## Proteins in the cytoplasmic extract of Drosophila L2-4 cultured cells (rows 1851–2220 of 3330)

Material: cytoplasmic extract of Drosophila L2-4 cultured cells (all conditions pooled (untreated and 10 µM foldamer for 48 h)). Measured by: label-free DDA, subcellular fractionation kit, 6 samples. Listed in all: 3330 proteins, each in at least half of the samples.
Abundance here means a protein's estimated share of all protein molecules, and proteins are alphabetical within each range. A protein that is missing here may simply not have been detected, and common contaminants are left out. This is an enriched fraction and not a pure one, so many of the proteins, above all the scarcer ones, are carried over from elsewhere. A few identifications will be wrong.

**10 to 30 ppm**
abs, ATP-dependent RNA helicase abstrakt
Acbp8, LD35087p
Acn, Acinus, isoform A
AGO1, Argonaute protein
Ak6, Adenylate kinase isoenzyme 6 homolog
alpha-Man-Ia, Mannosyl-oligosaccharide alpha-1,2-mannosidase IA
anon-21Cb, IP13529p
anon-87Ab, LD21727p
Arfip, Arfaptin
ast, Protein asteroid
ATPsynCF6, ATP synthase-coupling factor 6, mitochondrial
ball, Nucleosomal histone kinase 1
BcDNA.GH02384, Uncharacterized protein, isoform A
BcDNA:GH04637, Phosphatidylinositol-3-phosphate phosphatase
BcDNA:RE11282, Uncharacterized protein
BcDNA:RE30174, CG16985 protein
BEAF-32, Boundary element associated factor
betaG, IP10750p
bys, Bystin
ca, Claret, isoform A
cbc, Protein CLP1 homolog
Ccm3, Cerebral cavernous malformation 3
Ccz1, Vacuolar fusion protein CCZ1 homolog
CG-6428, Asparaginase
CG10214, Probable oligoribonuclease
cg11777, Peptidyl-prolyl cis-trans isomerase
cg12129, LD21545p
CG13638, E3 ubiquitin-protein transferase MAEA
CG14230, Probable RNA-binding protein CG14230
CG15684, Oxysterol-binding protein
CG15881-RA, Coiled-coil domain-containing protein 58
CG16804, Mevalonate kinase
CG17593-RA, Coiled-coil domain-containing protein 47
CG3209-RA, Glycerol-3-phosphate acyltransferase 4, isoform E
CG3527, Ribosomal RNA small subunit methyltransferase NEP1
CG5021, Uncharacterized Golgi apparatus membrane protein-like protein CG5021
CG5382, Zinc finger protein-like 1 homolog
CG7639, SAM50-like protein CG7639
CG8858, Proteasome-associated protein ECM29 homolog
cg9143, RNA helicase
chb, CLIP-associating protein
Cip4, Cdc42-interacting protein 4, isoform J
CLIP-190, Restin homolog
Cog2, Conserved oligomeric Golgi complex subunit 2
Cog6, Conserved oligomeric Golgi complex subunit 6
Cog7, Conserved oligomeric Golgi complex subunit 7
CoRest, REST corepressor
CrebB, Cyclic AMP response element-binding protein B
crn, Protein crooked neck
CT35580, LD10349p
Cul3, Cullin 3, isoform C
CycK, Cyclin K, isoform A
Cyfip, Cytoplasmic FMR1-interacting protein
Cyp6a8, Cytochrome P450 6a8
Cyp6d4, Probable cytochrome P450 6d4
dbe, KRR1 small subunit processome component homolog
Dbp80, DEAD-box helicase Dbp80
Desat1, Desaturase 1, isoform A
Dgp-1, Dgp-1, isoform A
Dmel\CG11030, FI04466p
Dmel\CG11655, RH04535p
Dmel\CG11771, LD37516p
Dmel\CG14352, Regulatory protein zeste
Dmel\CG14721, Thiamine diphosphokinase
Dmel\CG15445, LD38858p
Dmel\CG16721, LD23868p
Dmel\CG16787, FI07217p
Dmel\CG1764, Dimethylargininase
Dmel\CG2540, Gamma-glutamylcyclotransferase
Dmel\CG3436, U5 small nuclear ribonucleoprotein 40 kDa protein
Dmel\CG3448, RE59279p
Dmel\CG3511, peptidylprolyl isomerase
Dmel\CG3847, LD24968p
Dmel\CG4338, 18S rRNA aminocarboxypropyltransferase
Dmel\CG4806, LD27920p
Dmel\CG5131, Mitochondrial inner membrane protease ATP23
Dmel\CG5828, 4-phosphopantetheine phosphatase
Dmel\CG6144, LD37206p
Dmel\CG6178, Luciferin 4-monooxygenase
Dmel\CG6218, GlcNAc kinase
Dmel\CG6769, LD10434p
Dmel\CG7130, GEO11142p1
Dmel\CG7246, RE67794p
Dmel\CG7791, Peptidase_M3 domain-containing protein
Dmel\CG8441, LD38910p
Dmel\CG8613, RE10908p
Dmel\CG9331, Glyoxylate reductase/hydroxypyruvate reductase
DmTOM1, Uncharacterized protein, isoform C
Dpm1, Dolichol-phosphate mannosyltransferase subunit 1
Drice, Caspase drICE
dyn-p25, Dynactin 5, p25 subunit
e(r), Protein enhancer of rudimentary
ecd, Protein ecdysoneless
EG:132E8.3, EG:132E8.3 protein
EG:8D8.4, EG:8D8.4 protein
egl, Egalitarian, isoform B
Egm, Complex I assembly factor Egm, mitochondrial
eIF2B-alpha, eIF-2B GDP-GTP exchange factor subunit alpha
Ent2, Equilibrative nucleoside transporter 2, isoform A
Etf-QO, Electron transfer flavoprotein-ubiquinone oxidoreductase
fd68A, Fork head transcription factor long isoform
fws, Conserved oligomeric Golgi complex subunit 5
galla-1, MIP18 family protein galla-1
GlcAT-I, Galactosylgalactosylxylosylprotein 3-beta-glucuronosyltransferase I
Gnf1, Replication factor C subunit 1
Gpo-1, Glycerol-3-phosphate dehydrogenase
Hcf, Host cell factor
Hem, Membrane-associated protein Hem
Hexo1, Beta-N-acetylhexosaminidase
hog, GEO12045p1
holn1, CD2 antigen cytoplasmic tail-binding protein 2 homolog
hook, Protein hook
Hrd3, HMG-coA reductase degradation 3, isoform A
i207, FI20216p1
Ibf1, Insulator binding factor 1, isoform A
Idgf6, Imaginal disk growth factor 6
Incenp, Inner centromere protein, isoform A
indra, Zinc finger protein indra
Irbp18, GEO08928p1
jar, Myosin heavy chain 95F
Jheh2, Epoxide hydrolase
key, NF-kappa-B essential modulator
kri, Krishah, isoform A
l(2)gd1, Coiled-coil and C2 domain-containing protein 1-like
Letm1, Mitochondrial proton/calcium exchanger protein
loj, LD30746p
Lpin, Lipin isoform J
lqfR, Liquid facets-Related, isoform D
lva, Protein lava lamp
M1BP, LD30467p
mab-21, Protein mab-21
mal, Molybdenum cofactor sulfurase
mask, Ankyrin repeat and KH domain-containing protein mask
Mccc1, GM14617p
Men-b, Malic enzyme
MESR6, LD22716p
Mi-2, Chromodomain-helicase-DNA-binding protein Mi-2 homolog
mip40, LD06557p
miple2, FI07208p
Mis12, Mis12
Mlf, Myeloid leukemia factor
mop, Myopic
mRpL15, 39S ribosomal protein L15, mitochondrial
mRpL17, 39S ribosomal protein L17, mitochondrial
mRpL24, Large ribosomal subunit protein uL24m
mRpL45, Large ribosomal subunit protein mL45
mRpS17, GEO07594p1
MsrA, Peptide methionine sulfoxide reductase
Mtch, LD43650p
Myo31DF, Unconventional myosin ID
Nazo, Protein Nazo
ND-SGDH, Complex I-SGDH
Nepl3, LD31822p
Nepl6, LP16634p
Not1, Not1, isoform D
nrm, Nurim homolog
Nup107, Nuclear pore complex protein Nup107
Nup205, Nuclear pore complex protein Nup205
Nup44A, Nucleoporin seh1
Nxt1, NTF2-related export protein
Ocrl, Phosphoinositide 5-phosphatase
Opa1, Dynamin-like 120 kDa protein, mitochondrial
Pfk, ATP-dependent 6-phosphofructokinase
Pfrx, 6-phosphofructo-2-kinase, isoform A
Pgam5, Serine/threonine-protein phosphatase Pgam5, mitochondrial
PIG-K, Putative GPI-anchor transamidase
Pisd, Phosphatidylserine decarboxylase proenzyme, mitochondrial
Poc1, POC1 centriolar protein homolog
PolD2, DNA polymerase delta subunit 2
Polr2A, DNA-directed RNA polymerase II subunit RPB1
Ptpa, Serine/threonine-protein phosphatase 2A activator
Rab39, FI07418p
RagA-B, GH04846p
Ranbp21, LD26789p
Rat1, 5'-3' exoribonuclease 2 homolog
Rbpn-5, LD23155p
Rcc1, Regulator of chromosome condensation
Rcd-1, CCR4-NOT transcription complex subunit 9
RfC3, Replication factor C subunit 3
rhea, Rhea, isoform H
RhoGAP5A, Rho GTPase activating protein at 5A, isoform B
RhoGAP68F, Rho GTPase-activating protein 68F
RhoGEF2, Rho guanine nucleotide exchange factor 2, isoform G
ric8a, Chaperone Ric-8
Rme-8, Receptor mediated endocytosis 8, isoform B
Rnmt, mRNA cap guanine-N(7) methyltransferase
RpI12, DNA-directed RNA polymerase subunit
Rpp25, FI09323p
Rrp7, LD29822p
rumi, O-glucosyltransferase rumi
Sarm, NAD(+) hydrolase sarm1
SCAR, Wiskott-Aldrich syndrome protein family member
Sec16, Secretory 16, isoform E
Sec63, RE14391p
Secp43, tRNA selenocysteine 1-associated protein 1
Sf3b6, Splicing factor 3B subunit 6
sli, Protein slit
SLIRP2, GEO11133p1
Sqor, Sulfide:quinone oxidoreductase, mitochondrial
SrpRalpha, Signal recognition particle receptor subunit alpha homolog
swm, Zinc finger protein swm
Syp, Syncrip, isoform Q
Syx16, Syntaxin 16
Syx5, Syntaxin-5
Syx8, Syntaxin 8
Tes, Testin
TfIIFbeta, General transcription factor IIF subunit 2
Tgt, Queuine tRNA-ribosyltransferase catalytic subunit
TORIP, LD31235p
Treh, Trehalase
U4-U6-60K, SD09427p
Ufsp1, Probable Ufm1-specific protease 1
usp, Protein ultraspiracle
Vps25, Vacuolar protein-sorting-associated protein 25
Vti1a, LD27967p
wac, Augmin complex subunit wac
Wdr37, WD repeat-containing protein 37
wfs1, Wolframin
x16, Serine/arginine-rich splicing factor x16
ytr, U4/U6.U5 small nuclear ribonucleoprotein 27 kDa protein
zetaCOP, NADH-cytochrome b5 reductase
Zip102B, Zinc/iron regulated transporter-related protein 102B, isoform E
Zn72D, Zinc-finger protein at 72D, isoform B

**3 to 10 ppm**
Aladin, Aladin
Alg1, ALG1, chitobiosyldiphosphodolichol beta-mannosyltransferase
Alsin2, Putative RNA-binding protein Alsin2
anon-WO0172774.24, UBX domain-containing protein 4
Aralar, Electrogenic aspartate/glutamate antiporter Aralar, mitochondrial
Art7, Protein arginine N-methyltransferase 7
Atxn10, Ataxin-10
aurA, Aurora kinase
BCAS2, Pre-mRNA-splicing factor SPF27
BcDNA.LD23634, BcDNA.LD23634
blp, Mitochondrial import inner membrane translocase subunit Tim16
BoYb, Putative ATP-dependent RNA helicase BoYb
c12.1, Protein CWC15 homolog
Ccdc56, Cytochrome c oxidase assembly factor 3, mitochondrial
Ccdc6, LD23434p
Cdk7, Cell division protein kinase 7
CG10162, Tr-type G domain-containing protein
CG11414-RA, RING-type E3 ubiquitin transferase
CG16940-RC, Dis3 like 3-5 exoribonuclease 2, isoform A
CG30291, CDK5RAP3 protein homolog
CG30493;CG30496;l(2)08492, RE73310p
CG3251, OTU domain-containing protein CG3251
CG3364, GH17623p
CG3430, Mini-chromosome maintenance complex-binding protein
CG4364, Pescadillo homolog
CG8054, GH23453p
CG9853, Golgi to ER traffic protein 4 homolog
cmb, Combover, isoform D
Col4a1, Collagen alpha-1(IV) chain
Creld, RE58433p
CtsB1, Cathepsin B1, isoform A
CycA, G2/mitotic-specific cyclin-A
Dis3, Dis3, isoform A
Dmel\CG10916, LD46221p
Dmel\CG11883, LD42374p
Dmel\CG12134, WD repeat-containing protein 89
Dmel\CG13384, SD05512p
Dmel\CG17691, 2-oxoisovalerate dehydrogenase subunit beta, mitochondrial
Dmel\CG2794, PfkB domain-containing protein
Dmel\CG31436, IP12392p
Dmel\CG33116, FI05338p
Dmel\CG3397, GH17980p
Dmel\CG34417, Uncharacterized protein, isoform M
Dmel\CG3662, Integral membrane protein 2
Dmel\CG4610, Protein MTO1 homolog, mitochondrial
Dmel\CG6230, FI03653p
Dmel\CG6638, Butyryl-CoA dehydrogenase
Dmel\CG8460, Chitinase domain-containing protein 1
Dmel\CG8531, LD27406p
Dmel\CG9372, Phenoloxidase-activating factor 2
Dmel\CG9641, Uncharacterized protein, isoform B
Dme_CG7627, FI20146p1
DNAlig1, DNA ligase 1
dock, SH2/SH3 adapter protein dreadlocks
EG:22E5.7, GH10944p
EndoG, Endonuclease
FCHo2, Uncharacterized protein, isoform A
Fibp, Fibp, isoform J
fl(2)d, Pre-mRNA-splicing regulator female-lethal(2)D
flw, Serine/threonine-protein phosphatase beta isoform
Frl, Formin-like protein
Galk, GH11113p
Galphao, G protein alpha o subunit
GILT1, GILT-like protein 1
glob1, GEO09476p1
gw, Protein Gawky
Gyk, Glycerol kinase
Hsp70Aa/Hsp70Ab/Hsp70Bbb/…, Major heat shock 70 kDa protein Aa
Jheh1, Epoxide hydrolase
Kr-h2, Krueppel homolog 2
l(2)05287, FI12406p
Larp7, La ribonucleoprotein domain family member 7
Lst8, Protein LST8 homolog
Ltn1, E3 ubiquitin-protein ligase listerin
Mat89Ba, Nucleolar protein 6
Mccc2, Probable methylcrotonoyl-CoA carboxylase beta chain, mitochondrial
MEP-1, MEP-1, isoform A
mip130, LD07342p
mnd, LD25378p
Moca-cyp, Moca-cyp, isoform A
Mpv17, Mitochondrial inner membrane protein Mpv17
Mrp4, Multidrug resistance protein 4
mRpL18, Large ribosomal subunit protein uL18m
mRpL28, Large ribosomal subunit protein bL28m
mRpL38, Mitochondrial ribosomal protein L38
mRpL4, Large ribosomal subunit protein uL4m
mRpL42, Mitochondrial ribosomal protein L42, isoform A
mRpL44, Mitochondrial ribosomal protein L44
mRpS30, GH05406p
mRpS5, Mitochondrial ribosomal protein S5, isoform A
msd5, Augmin complex subunit msd5
mt:Cyt-b, Cytochrome b
Mtr4, RNA helicase
mud, Mushroom body defect, isoform F
Nct, Nicastrin
ND-ASHI, NADH dehydrogenase [ubiquinone] 1 beta subcomplex subunit 8, mitochondrial
ND-B14, Complex I-B14
nudE, Nuclear distribution protein nudE homolog
Nup35, Nucleoporin Nup35
opm, Opossum, isoform A
p38a, Mitogen-activated protein kinase p38a
P5cr, Pyrroline-5-carboxylate reductase
path, Proton-coupled amino acid transporter-like protein pathetic
PIG-S, Phosphatidylinositol glycan anchor biosynthesis class S
Pkd2, MIP30126p
pll, Serine/threonine-protein kinase pelle
PolA1, DNA polymerase alpha catalytic subunit
PolD3, DNA polymerase delta subunit 3
PolE2, DNA polymerase epsilon subunit 2
Polr1B, DNA-directed RNA polymerase I subunit RPA2
Polr1E, LD14127p
Polr3H, DNA-directed RNA polymerase III subunit RPC8
Ppcs, Phosphopantothenoylcysteine synthetase, isoform A
Prp40, LD24714p
put, Serine/threonine-protein kinase receptor
Q8MMD3, Epidermal growth factor receptor pathway substrate clone 15, isoform C
qkr58E-1, GH05812p
Rassf, LD40758p
RhoL, Ras-like GTP-binding protein RhoL
Rilpl, RILP-like protein homolog
Rnf11, GEO07743p1
RtGEF, Rho-type guanine nucleotide exchange factor, isoform A
Sas10, Something about silencing protein 10
scra, Anillin
Sec20, IP18173p
Sf3b2, LD45152p
shot, Short stop, isoform H
Slmap, Sarcolemmal membrane-associated protein
Snp, 3'-5' exonuclease Snipper
Snr1, GH08712p
spag, RNA polymerase II-associated protein 3
Sply, Sphingosine-1-phosphate lyase
sxc, Protein O-GlcNAc transferase
Syx13, LD27581p
Tango1, Transport and Golgi organization protein 1
Tao, Serine/threonine-protein kinase Tao
tex, FI07663p
thoc6, THO complex subunit 6
Timm29, RE03721p
Tmem208, Transmembrane protein 208
U3-55K, LD17611p
Ufl1, E3 UFM1-protein ligase 1 homolog
Ugt302C1, GM04645p
unk, RING finger protein unkempt
uzip, Protein unzipped
Vps20, Vacuolar protein sorting 20, isoform A
Zip99C, Zinc transporter ZIP13 homolog